pma1 (Plasma membrane ATPase 1) in Schizosaccharomyces pombe

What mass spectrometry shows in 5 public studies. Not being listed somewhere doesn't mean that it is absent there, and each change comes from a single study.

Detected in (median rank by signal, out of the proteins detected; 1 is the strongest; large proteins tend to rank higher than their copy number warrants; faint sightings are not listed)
  cultured cells	no. 20 of 1800 (4 studies, 17 to 24)

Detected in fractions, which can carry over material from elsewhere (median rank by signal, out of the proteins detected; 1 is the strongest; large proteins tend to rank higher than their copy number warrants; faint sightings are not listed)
  cultured cells, culture medium	no. 67 of 2800 (1 study)

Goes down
  culture medium of Schizosaccharomyces pombe cells grown in defined synthetic medium for 12 h | phosphate starvation for 12 h vs phosphate-replete medium | 2.2× (n=3)